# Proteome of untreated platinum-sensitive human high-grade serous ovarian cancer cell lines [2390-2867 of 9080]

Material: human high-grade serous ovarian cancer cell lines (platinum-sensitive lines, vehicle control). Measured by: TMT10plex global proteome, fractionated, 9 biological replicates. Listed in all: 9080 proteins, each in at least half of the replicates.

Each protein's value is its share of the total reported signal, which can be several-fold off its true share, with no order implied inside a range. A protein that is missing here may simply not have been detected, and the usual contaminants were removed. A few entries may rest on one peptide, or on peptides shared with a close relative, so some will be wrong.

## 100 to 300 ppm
gene,name
AARS2,"Alanine--tRNA ligase, mitochondrial"
AARSD1,Alanyl-tRNA editing protein Aarsd1
ABCF3,ATP-binding cassette sub-family F member 3
ACAA1,"3-ketoacyl-CoA thiolase, peroxisomal"
ACOT9,"Acyl-coenzyme A thioesterase 9, mitochondrial"
ACP1,Low molecular weight phosphotyrosine protein phosphatase
ACTR3B,Actin-related protein 3B
ADI1,Acireductone dioxygenase
ADSL,Adenylosuccinate lyase
AFTPH,Aftiphilin
AHCYL1,S-adenosylhomocysteine hydrolase-like protein 1
AIDA,"Axin interactor, dorsalization-associated protein"
AK1,Adenylate kinase isoenzyme 1
AKT2,RAC-beta serine/threonine-protein kinase
ALCAM,CD166 antigen
ALDH3A2,Aldehyde dehydrogenase family 3 member A2
ALDH4A1,"Delta-1-pyrroline-5-carboxylate dehydrogenase, mitochondrial"
ANAPC5,Anaphase-promoting complex subunit 5
ANAPC7,Anaphase-promoting complex subunit 7
ANKS1A,Ankyrin repeat and SAM domain-containing protein 1A
ANP32A,Acidic leucine-rich nuclear phosphoprotein 32 family member A
AP2S1,AP-2 complex subunit sigma
APAF1,Apoptotic protease-activating factor 1
APIP,Methylthioribulose-1-phosphate dehydratase
APPL1,DCC-interacting protein 13-alpha
APRT,Adenine phosphoribosyltransferase
ARF6,ADP-ribosylation factor 6
ARHGAP10,Rho GTPase-activating protein 10
ARHGAP12,Rho GTPase-activating protein 12
ARHGEF18,Rho guanine nucleotide exchange factor 18
ARHGEF40,Rho guanine nucleotide exchange factor 40
ARID1B,AT-rich interactive domain-containing protein 1B
ARMCX3,Armadillo repeat-containing X-linked protein 3
ARPC5L,Actin-related protein 2/3 complex subunit 5-like protein
ARRB2,Beta-arrestin-2
ATF7IP,Activating transcription factor 7-interacting protein 1
ATG16L1,Autophagy-related protein 16-1
ATP2C1,Calcium-transporting ATPase type 2C member 1
ATP5PO,"ATP synthase peripheral stalk subunit OSCP, mitochondrial"
ATP6V0D1,V-type proton ATPase subunit d 1
AURKA,Aurora kinase A
BAZ2A,Bromodomain adjacent to zinc finger domain protein 2A
BCS1L,Mitochondrial chaperone BCS1
BMP2K,BMP-2-inducible protein kinase
BPNT2,"Golgi-resident adenosine 3',5'-bisphosphate 3'-phosphatase"
BRCA1,Breast cancer type 1 susceptibility protein
BRCC3,Lys-63-specific deubiquitinase BRCC36
BRD2,Bromodomain-containing protein 2
BROX,BRO1 domain-containing protein BROX
BTF3L4,Transcription factor BTF3 homolog 4
C17orf75,Protein Njmu-R1
CADM1,Cell adhesion molecule 1
CAMSAP1,Calmodulin-regulated spectrin-associated protein 1
CAMSAP3,Calmodulin-regulated spectrin-associated protein 3
CASKIN2,Caskin-2
CASP8,Caspase-8
CBX3,Chromobox protein homolog 3
CCDC124,Coiled-coil domain-containing protein 124
CCDC186,Coiled-coil domain-containing protein 186
CCDC93,Coiled-coil domain-containing protein 93
CDC23,Cell division cycle protein 23 homolog
CDCA2,Cell division cycle-associated protein 2
CDCP1,CUB domain-containing protein 1
CDKN2AIP,CDKN2A-interacting protein
CEP55,Centrosomal protein of 55 kDa
CHAF1B,Chromatin assembly factor 1 subunit B
CHD7,Chromodomain-helicase-DNA-binding protein 7
CHID1,Chitinase domain-containing protein 1
CHML,Rab proteins geranylgeranyltransferase component A 2
CHTF18,Chromosome transmission fidelity protein 18 homolog
CIAO1,Probable cytosolic iron-sulfur protein assembly protein CIAO1
CLNS1A,Methylosome subunit pICln
CLSPN,Claspin
CLTA,Clathrin light chain A
CMTR1,Cap-specific mRNA (nucleoside-2'-O-)-methyltransferase 1
CNBP,CCHC-type zinc finger nucleic acid binding protein
COG4,Conserved oligomeric Golgi complex subunit 4
COG6,Conserved oligomeric Golgi complex subunit 6
COPS6,COP9 signalosome complex subunit 6
CPSF4,Cleavage and polyadenylation specificity factor subunit 4
CPSF6,Cleavage and polyadenylation specificity factor subunit 6
CPSF7,Cleavage and polyadenylation specificity factor subunit 7
CRIP2,Cysteine-rich protein 2
CRYZL1,Quinone oxidoreductase-like protein 1
CSNK2A2,Casein kinase II subunit alpha'
CSNK2B,Casein kinase II subunit beta
CSRP2,Cysteine and glycine-rich protein 2
CSTB,Cystatin-B
CSTF2T,Cleavage stimulation factor subunit 2 tau variant
CTDP1,RNA polymerase II subunit A C-terminal domain phosphatase
CTNNA2,Catenin alpha-2
CTSA,Lysosomal protective protein
CUL7,Cullin-7
CUTA,Protein CutA
DCUN1D1,DCN1-like protein 1
DDT,D-dopachrome decarboxylase
DDX55,ATP-dependent RNA helicase DDX55
DENND10,DENN domain-containing protein 10
DHX16,Pre-mRNA-splicing factor ATP-dependent RNA helicase DHX16
DIMT1,Dimethyladenosine transferase
DMAP1,DNA methyltransferase 1-associated protein 1
DMXL1,DmX-like protein 1
DNAAF10,Dynein axonemal assembly factor 10
DNAJC3,DnaJ homolog subfamily C member 3
DNAJC9,DnaJ homolog subfamily C member 9
DNMBP,Dynamin-binding protein
DOP1B,Protein DOP1B
DSG2,Desmoglein-2
DTX3L,E3 ubiquitin-protein ligase DTX3L
DUS3L,tRNA-dihydrouridine(47) synthase [NAD(P)(+)]-like
DYRK1A,Dual specificity tyrosine-phosphorylation-regulated kinase 1A
EDRF1,Erythroid differentiation-related factor 1
EEF1E1,Eukaryotic translation elongation factor 1 epsilon-1
EEFSEC,Selenocysteine-specific elongation factor
EFHD1,EF-hand domain-containing protein D1
EIF1AX,"Eukaryotic translation initiation factor 1A, X-chromosomal"
EIF2B4,Translation initiation factor eIF2B subunit delta
EIF2D,Eukaryotic translation initiation factor 2D
EIF3K,Eukaryotic translation initiation factor 3 subunit K
ELMO2,Engulfment and cell motility protein 2
ELOC,Elongin-C
ELP2,Elongator complex protein 2
EPG5,Ectopic P granules protein 5 homolog
ERAL1,"GTPase Era, mitochondrial"
ERCC3,General transcription and DNA repair factor IIH helicase/translocase subunit XPB
ERP44,Endoplasmic reticulum resident protein 44
ESPL1,Separin
EXD2,Exonuclease 3'-5' domain-containing protein 2
EXOC6B,Exocyst complex component 6B
FAM114A1,Protein NOXP20
FAM114A2,Protein FAM114A2
FAM3C,Protein FAM3C
FAM83H,Protein FAM83H
FAM98B,Protein FAM98B
FAR1,Fatty acyl-CoA reductase 1
FBXO22,F-box only protein 22
FCHO2,F-BAR domain only protein 2
FHIP2A,FHF complex subunit HOOK interacting protein 2A
FIGNL1,Fidgetin-like protein 1
FKBP1A,Peptidyl-prolyl cis-trans isomerase FKBP1A
FKBP2,Peptidyl-prolyl cis-trans isomerase FKBP2
FKBP8,Peptidyl-prolyl cis-trans isomerase FKBP8
FLOT2,Flotillin-2
FTO,Alpha-ketoglutarate-dependent dioxygenase FTO
GAN,Gigaxonin
GATAD2A,Transcriptional repressor p66-alpha
GCLC,Glutamate--cysteine ligase catalytic subunit
GCLM,Glutamate--cysteine ligase regulatory subunit
GFUS,GDP-L-fucose synthase
GGA3,ADP-ribosylation factor-binding protein GGA3
GGH,Gamma-glutamyl hydrolase
GK,Glycerol kinase
GMPPA,Mannose-1-phosphate guanylyltransferase regulatory subunit alpha
GMPR2,GMP reductase 2
GNB4,Guanine nucleotide-binding protein subunit beta-4
GNPAT,Dihydroxyacetone phosphate acyltransferase
GOLM1,Golgi membrane protein 1
GPX1,Glutathione peroxidase 1
GPX4,Phospholipid hydroperoxide glutathione peroxidase GPX4
GRK2,Beta-adrenergic receptor kinase 1
GSK3A,Glycogen synthase kinase-3 alpha
GSTM3,Glutathione S-transferase Mu 3
GTF2E2,Transcription initiation factor IIE subunit beta
GTF2H1,General transcription factor IIH subunit 1
GTF3C2,General transcription factor 3C polypeptide 2
GYG1,Glycogenin-1
H1-5,Histone H1.5
H2BC20P,Putative histone H2B type 2-C
HACD3,Very-long-chain (3R)-3-hydroxyacyl-CoA dehydratase 3
HADH,"Hydroxyacyl-coenzyme A dehydrogenase, mitochondrial"
HAUS3,HAUS augmin-like complex subunit 3
HEBP1,Heme-binding protein 1
HM13,Signal peptide peptidase
HMGA2,High mobility group protein HMGI-C
HOMER3,Homer protein homolog 3
HOOK2,Protein Hook homolog 2
HOOK3,Protein Hook homolog 3
IDI1,Isopentenyl-diphosphate Delta-isomerase 1
IFT81,Intraflagellar transport protein 81 homolog
IGBP1,Immunoglobulin-binding protein 1
IKBKB,Inhibitor of nuclear factor kappa-B kinase subunit beta
IL18,Interleukin-18
INTS14,Integrator complex subunit 14
INTS9,Integrator complex subunit 9
IRF2BPL,Probable E3 ubiquitin-protein ligase IRF2BPL
IST1,IST1 homolog
JAK1,Tyrosine-protein kinase JAK1
JMJD1C,Probable JmjC domain-containing histone demethylation protein 2C
JMJD6,Bifunctional arginine demethylase and lysyl-hydroxylase JMJD6
KANK1,KN motif and ankyrin repeat domain-containing protein 1
KANK2,KN motif and ankyrin repeat domain-containing protein 2
KDM3A,Lysine-specific demethylase 3A
KIF3B,Kinesin-like protein KIF3B
KIFAP3,Kinesin-associated protein 3
KIN,DNA/RNA-binding protein KIN17
KLC3,Kinesin light chain 3
KNL1,Outer kinetochore KNL1 complex subunit KNL1
KNOP1,Lysine-rich nucleolar protein 1
KPNA3,Importin subunit alpha-4
KRR1,KRR1 small subunit processome component homolog
KTI12,Protein KTI12 homolog
LAMC2,Laminin subunit gamma-2
LARS2,"Leucine--tRNA ligase, mitochondrial"
LCLAT1,Lysocardiolipin acyltransferase 1
LCMT1,Leucine carboxyl methyltransferase 1
LEMD2,LEM domain-containing protein 2
LGALS3BP,Galectin-3-binding protein
LLGL2,J3QRV5_HUMAN Lethal(2) giant larvae protein homolog 2
LRCH3,DISP complex protein LRCH3
LSM14A,Protein LSM14 homolog A
LYPLA1,Acyl-protein thioesterase 1
MAD1L1,Mitotic spindle assembly checkpoint protein MAD1
MAN1B1,"Endoplasmic reticulum mannosyl-oligosaccharide 1,2-alpha-mannosidase"
MANF,Mesencephalic astrocyte-derived neurotrophic factor
MAP3K7,Mitogen-activated protein kinase kinase kinase 7
MAPK14,Mitogen-activated protein kinase 14
MCU,"Calcium uniporter protein, mitochondrial"
MEPCE,7SK snRNA methylphosphate capping enzyme
METTL1,tRNA (guanine-N(7)-)-methyltransferase
METTL3,N(6)-adenosine-methyltransferase catalytic subunit METTL3
MIA2,Melanoma inhibitory activity protein 2
MIER1,Mesoderm induction early response protein 1
MINPP1,Multiple inositol polyphosphate phosphatase 1
MIOS,GATOR2 complex protein MIOS
MISP,Mitotic interactor and substrate of PLK1
MIX23,Protein MIX23
MMUT,"Methylmalonyl-CoA mutase, mitochondrial"
MPI,Mannose-6-phosphate isomerase
MRPL11,Large ribosomal subunit protein uL11m
MRPL27,Large ribosomal subunit protein bL27m
MRPL4,Large ribosomal subunit protein uL4m
MRPL44,Large ribosomal subunit protein mL44
MRPS17,"I3L0E3_HUMAN 28S ribosomal protein S17, mitochondrial"
MRPS30,Large ribosomal subunit protein mL65
MRPS34,Small ribosomal subunit protein mS34
MRPS35,Small ribosomal subunit protein mS35
MRTFB,Myocardin-related transcription factor B
MSH3,DNA mismatch repair protein Msh3
MTA3,Metastasis-associated protein MTA3
MTMR1,Phosphatidylinositol-3-phosphate phosphatase MTMR1
MTMR2,"Phosphatidylinositol-3,5-bisphosphate 3-phosphatase MTMR2"
MTPN,Myotrophin
MTRR,Methionine synthase reductase
MYCBP,c-Myc-binding protein
MYG1,MYG1 exonuclease
MYO10,Unconventional myosin-X
NACC1,Nucleus accumbens-associated protein 1
NARS2,Asparaginyl-tRNA synthetase
NAV2,Neuron navigator 2
NBEAL2,Neurobeachin-like protein 2
NCAPG2,Condensin-2 complex subunit G2
NCLN,BOS complex subunit NCLN
NDRG1,Protein NDRG1
NDUFA9,"NADH dehydrogenase [ubiquinone] 1 alpha subcomplex subunit 9, mitochondrial"
NDUFAF2,NADH dehydrogenase [ubiquinone] 1 alpha subcomplex assembly factor 2
NDUFS3,"NADH dehydrogenase [ubiquinone] iron-sulfur protein 3, mitochondrial"
NDUFV2,"NADH dehydrogenase [ubiquinone] flavoprotein 2, mitochondrial"
NECTIN2,Nectin-2
NEK7,Serine/threonine-protein kinase Nek7
NIF3L1,NIF3-like protein 1
NIP7,60S ribosome subunit biogenesis protein NIP7 homolog
NIPSNAP2,Protein NipSnap homolog 2
NOP9,Nucleolar protein 9
NOTCH2,Neurogenic locus notch homolog protein 2
NSA2,Ribosome biogenesis protein NSA2 homolog
NSUN5,28S rRNA (cytosine-C(5))-methyltransferase
NT5DC2,5'-nucleotidase domain-containing protein 2
NUCKS1,Nuclear ubiquitous casein and cyclin-dependent kinase substrate 1
NUMB,Protein numb homolog
OAS3,2'-5'-oligoadenylate synthase 3
OPHN1,Oligophrenin-1
ORC4,Origin recognition complex subunit 4
OSBPL3,Oxysterol-binding protein-related protein 3
OXR1,Oxidation resistance protein 1
PARVA,Alpha-parvin
PBDC1,Protein PBDC1
PCCA,"Propionyl-CoA carboxylase alpha chain, mitochondrial"
PCNP,PEST proteolytic signal-containing nuclear protein
PCYT1A,Choline-phosphate cytidylyltransferase A
PEX19,Peroxisomal biogenesis factor 19
PFN2,Profilin-2
PGRMC2,Membrane-associated progesterone receptor component 2
PHAX,Phosphorylated adapter RNA export protein
PHF14,PHD finger protein 14
PHLDB1,Pleckstrin homology-like domain family B member 1
PI4KB,Phosphatidylinositol 4-kinase beta
PIGT,GPI-anchor transamidase component PIGT
PIN1,Peptidyl-prolyl cis-trans isomerase NIMA-interacting 1
PIP4K2B,Phosphatidylinositol 5-phosphate 4-kinase type-2 beta
PIP4K2C,Phosphatidylinositol 5-phosphate 4-kinase type-2 gamma
PKN1,Serine/threonine-protein kinase N1
PLEKHA2,Pleckstrin homology domain-containing family A member 2
PLEKHA5,Pleckstrin homology domain-containing family A member 5
PMM2,Phosphomannomutase 2
PNPO,Pyridoxine-5'-phosphate oxidase
POGLUT2,Protein O-glucosyltransferase 2
POLDIP2,Polymerase delta-interacting protein 2
POLR1C,DNA-directed RNA polymerases I and III subunit RPAC1
PPIE,Peptidyl-prolyl cis-trans isomerase E
PPIL4,Peptidyl-prolyl cis-trans isomerase-like 4
PPM1B,Protein phosphatase 1B
PPP1R2,Protein phosphatase inhibitor 2
PPP1R21,Protein phosphatase 1 regulatory subunit 21
PPP2R3A,Serine/threonine-protein phosphatase 2A regulatory subunit B'' subunit alpha
PPP3CA,Protein phosphatase 3 catalytic subunit alpha
PPP4R3B,Serine/threonine-protein phosphatase 4 regulatory subunit 3B
PPP6C,Serine/threonine-protein phosphatase 6 catalytic subunit
PPP6R1,Serine/threonine-protein phosphatase 6 regulatory subunit 1
PRORP,Mitochondrial ribonuclease P catalytic subunit
PRPSAP2,Phosphoribosyl pyrophosphate synthase-associated protein 2
PRRC1,Protein PRRC1
PRRC2B,Protein PRRC2B
PSMD10,26S proteasome non-ATPase regulatory subunit 10
PSMF1,Proteasome inhibitor PI31 subunit
PTPN2,Tyrosine-protein phosphatase non-receptor type 2
QKI,KH domain-containing RNA-binding protein QKI
QRSL1,"Glutamyl-tRNA(Gln) amidotransferase subunit A, mitochondrial"
RAB3A,Ras-related protein Rab-3A
RABGGTA,Geranylgeranyl transferase type-2 subunit alpha
RAD23A,UV excision repair protein RAD23 homolog A
RAI1,Retinoic acid-induced protein 1
RALBP1,RalA-binding protein 1
RALGAPB,Ral GTPase-activating protein subunit beta
RANBP3,Ran-binding protein 3
RBBP5,Retinoblastoma-binding protein 5
RBM19,Probable RNA-binding protein 19
RBM34,RNA-binding protein 34
RBP1,Retinol-binding protein 1
RELA,Transcription factor p65
REXO4,RNA exonuclease 4
RFC3,Replication factor C subunit 3
RIOX2,Ribosomal oxygenase 2
RIPK2,Receptor-interacting serine/threonine-protein kinase 2
RIPOR1,Rho family-interacting cell polarization regulator 1
RNF114,E3 ubiquitin-protein ligase RNF114
RNF25,E3 ubiquitin-protein ligase RNF25
RNGTT,mRNA-capping enzyme
RPIA,Ribose-5-phosphate isomerase
RPL29,Large ribosomal subunit protein eL29
RPL36,Large ribosomal subunit protein eL36
RPL36A,Large ribosomal subunit protein eL42
RPL38,Large ribosomal subunit protein eL38
RPS6KA4,Ribosomal protein S6 kinase alpha-4
RPTOR,Regulatory-associated protein of mTOR
RREB1,Ras-responsive element-binding protein 1
RRP7A,Ribosomal RNA-processing protein 7 homolog A
RRS1,Ribosome biogenesis regulatory protein homolog
SAFB,Scaffold attachment factor B1
SAMD9,Sterile alpha motif domain-containing protein 9
SASH1,SAM and SH3 domain-containing protein 1
SBF1,Myotubularin-related protein 5
SDC2,Syndecan-2
SDSL,Serine dehydratase-like
SEC13,Protein SEC13 homolog
SEC61A1,Protein transport protein Sec61 subunit alpha isoform 1
SEH1L,Nucleoporin SEH1
SETD2,Histone-lysine N-methyltransferase SETD2
SETX,Probable helicase senataxin
SF3B4,Splicing factor 3B subunit 4
SF3B6,Splicing factor 3B subunit 6
SFXN3,Sideroflexin-3
SGTA,Small glutamine-rich tetratricopeptide repeat-containing protein alpha
SHC1,SHC-transforming protein 1
SHCBP1,SHC SH2 domain-binding protein 1
SHROOM2,Protein Shroom2
SLC25A1,"Tricarboxylate transport protein, mitochondrial"
SLC25A10,Mitochondrial dicarboxylate carrier
SLC27A4,Long-chain fatty acid transport protein 4
SLC4A1AP,Kanadaptin
SLIRP,"SRA stem-loop-interacting RNA-binding protein, mitochondrial"
SMARCB1,SWI/SNF-related matrix-associated actin-dependent regulator of chromatin subfamily B member 1
SMARCD2,SWI/SNF-related matrix-associated actin-dependent regulator of chromatin subfamily D member 2
SMARCE1,SWI/SNF-related matrix-associated actin-dependent regulator of chromatin subfamily E member 1
SMC5,Structural maintenance of chromosomes protein 5
SMG8,Nonsense-mediated mRNA decay factor SMG8
SMYD2,N-lysine methyltransferase SMYD2
SNAP23,Synaptosomal-associated protein 23
SNRPA1,U2 small nuclear ribonucleoprotein A'
SNRPB2,U2 small nuclear ribonucleoprotein B''
SNX3,Sorting nexin-3
SNX9,Sorting nexin-9
SORBS3,Vinexin
SOS1,Son of sevenless homolog 1
SP100,Nuclear autoantigen Sp-100
SPCS2,Signal peptidase complex subunit 2
SPTLC1,Serine palmitoyltransferase 1
SPTLC2,Serine palmitoyltransferase 2
SRFBP1,Serum response factor-binding protein 1
SRI,Sorcin
SRSF5,Serine/arginine-rich splicing factor 5
STAT2,Signal transducer and activator of transcription 2
STAU2,Double-stranded RNA-binding protein Staufen homolog 2
STRBP,Spermatid perinuclear RNA-binding protein
STRN3,Striatin-3
STRN4,Striatin-4
SUN1,SUN domain-containing protein 1
SUZ12,Polycomb protein SUZ12
SYNRG,Synergin gamma
TACC2,Transforming acidic coiled-coil-containing protein 2
TAF1,Transcription initiation factor TFIID subunit 1
TAF15,TATA-binding protein-associated factor 2N
TAF2,Transcription initiation factor TFIID subunit 2
TAF7,Transcription initiation factor TFIID subunit 7
TAOK1,Serine/threonine-protein kinase TAO1
TASOR,Protein TASOR
TAX1BP1,Tax1-binding protein 1
TBC1D23,TBC1 domain family member 23
TBCA,Tubulin-specific chaperone A
TBL1XR1,F-box-like/WD repeat-containing protein TBL1XR1
TCEA1,Transcription elongation factor A protein 1
TDP1,Tyrosyl-DNA phosphodiesterase 1
TDRKH,Tudor and KH domain-containing protein
TECR,Very-long-chain enoyl-CoA reductase
THOC7,THO complex subunit 7
TIGAR,"Fructose-2,6-bisphosphatase TIGAR"
TIMELESS,Protein timeless homolog
TKFC,Triokinase/FMN cyclase
TM9SF3,Transmembrane 9 superfamily member 3
TM9SF4,Transmembrane 9 superfamily member 4
TMED9,Transmembrane emp24 domain-containing protein 9
TNRC6B,Trinucleotide repeat-containing gene 6B protein
TOM1L1,TOM1-like protein 1
TOR1AIP2,Torsin-1A-interacting protein 2
TPMT,Thiopurine S-methyltransferase
TRAPPC11,Trafficking protein particle complex subunit 11
TRAPPC3,Trafficking protein particle complex subunit 3
TRAPPC8,Trafficking protein particle complex subunit 8
TRIM24,Transcription intermediary factor 1-alpha
TRIM56,E3 ubiquitin-protein ligase TRIM56
TRIOBP,TRIO and F-actin-binding protein
TRIP4,Activating signal cointegrator 1
TRMT1,tRNA (guanine(26)-N(2))-dimethyltransferase
TRMT1L,tRNA (guanine(27)-N(2))-dimethyltransferase
TRPS1,Zinc finger transcription factor Trps1
TTI1,TELO2-interacting protein 1 homolog
TTK,Dual specificity protein kinase TTK
TUT7,Terminal uridylyltransferase 7
TXLNG,Gamma-taxilin
U2AF1,Splicing factor U2AF 35 kDa subunit
UBA5,Ubiquitin-like modifier-activating enzyme 5
UBE2C,Ubiquitin-conjugating enzyme E2 C
UBE2K,Ubiquitin-conjugating enzyme E2 K
UBE2L3,Ubiquitin-conjugating enzyme E2 L3
UBE2M,NEDD8-conjugating enzyme Ubc12
UBE2T,Ubiquitin-conjugating enzyme E2 T
UBFD1,Ubiquitin domain-containing protein UBFD1
UBR1,E3 ubiquitin-protein ligase UBR1
UBR2,E3 ubiquitin-protein ligase UBR2
UBXN1,UBX domain-containing protein 1
UBXN7,UBX domain-containing protein 7
UCHL3,Ubiquitin carboxyl-terminal hydrolase isozyme L3
UEVLD,Ubiquitin-conjugating enzyme E2 variant 3
UFSP2,Ufm1-specific protease 2
UQCRFS1P1,Putative cytochrome b-c1 complex subunit Rieske-like protein 1
UROD,Uroporphyrinogen decarboxylase
USP16,Ubiquitin carboxyl-terminal hydrolase 16
USP4,Ubiquitin carboxyl-terminal hydrolase 4
UTP18,U3 small nucleolar RNA-associated protein 18 homolog
VPS18,Vacuolar protein sorting-associated protein 18 homolog
VPS33B,Vacuolar protein sorting-associated protein 33B
VPS35L,VPS35 endosomal protein-sorting factor-like
VPS8,Vacuolar protein sorting-associated protein 8 homolog
WDR12,Ribosome biogenesis protein WDR12
WDR48,WD repeat-containing protein 48
WDR5,WD repeat-containing protein 5
WIPF2,WAS/WASL-interacting protein family member 2
YES1,Tyrosine-protein kinase Yes
YTHDC1,YTH domain-containing protein 1
YTHDC2,3'-5' RNA helicase YTHDC2
YTHDF1,YTH domain-containing family protein 1
ZC3HC1,Zinc finger C3HC-type protein 1
ZHX2,Zinc fingers and homeoboxes protein 2
ZMYM4,Zinc finger MYM-type protein 4
ZNF207,BUB3-interacting and GLEBS motif-containing protein ZNF207
ZNF318,Zinc finger protein 318
ZNF622,Cytoplasmic 60S subunit biogenesis factor ZNF622
ZNF687,Zinc finger protein 687
ZRANB2,Zinc finger Ran-binding domain-containing protein 2